eff, Ubiquitin-conjugating enzyme E2-17 kDa, Drosophila melanogaster

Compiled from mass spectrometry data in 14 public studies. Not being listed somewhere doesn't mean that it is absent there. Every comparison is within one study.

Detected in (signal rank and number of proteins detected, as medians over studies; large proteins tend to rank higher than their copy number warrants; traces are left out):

- preblastoderm embryo extract | #260 of 2500 (1 study)
- prepupa | #550 of 6900 (1 study)
- midgut | #400 of 2400 (1 study)
- testis | #880 of 5700 (1 study)
- whole body | #990 of 4900 (2 studies, 600 to 1400)
- larva | #1200 of 5100 (2 studies, 600 to 1900)
- head | #1300 of 5300 (3 studies, 930 to 1600)
- S2R+ cells | #1500 of 4200 (1 study)
- flight muscle | #1500 of 2200 (1 study)

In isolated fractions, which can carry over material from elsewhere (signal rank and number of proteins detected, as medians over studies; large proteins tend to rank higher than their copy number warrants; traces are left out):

- L2-4 cells, membranes | #250 of 3900 (1 study)
- L2-4 cells, cytoplasm | #290 of 3300 (1 study)
- S2 cells, lipid droplets | #360 of 4100 (1 study)
- L2-4 cells, soluble nuclear extract | #580 of 3800 (1 study)
- L2-4 cells, chromatin | #760 of 3400 (1 study)

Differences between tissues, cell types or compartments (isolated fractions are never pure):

- jump muscle vs flight muscle, in Drosophila melanogaster: 1.5× higher (n=2)